Sus scrofa cytoskeleton-associated protein 4 (NP_001231560.1)

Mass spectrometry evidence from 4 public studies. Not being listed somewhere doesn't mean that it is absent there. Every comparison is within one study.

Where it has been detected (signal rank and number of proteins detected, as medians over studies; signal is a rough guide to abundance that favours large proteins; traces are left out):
mandibular alveolar bone  no. 21 of 400 (1 study)
maxillary alveolar bone  no. 24 of 430 (1 study)
muscle satellite cells  no. 250 of 2700 (1 study)
skeletal muscle (thigh)  no. 380 of 1700 (1 study)
skeletal muscle (upper arm)  no. 400 of 1600 (1 study)
skeletal muscle  no. 510 of 1800 (2 studies)
heart  no. 510 of 1700 (1 study)